## PE P-17:0_22:4

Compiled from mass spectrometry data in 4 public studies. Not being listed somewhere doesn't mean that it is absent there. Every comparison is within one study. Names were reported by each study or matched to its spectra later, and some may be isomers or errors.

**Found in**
- subcutaneous adipose tissue (Homo sapiens); 1 study
- visceral adipose tissue (Homo sapiens); 1 study
- U2OS cells (Homo sapiens); 1 study
- brain (Mus musculus); 1 study
- ear skin (Mus musculus); 1 study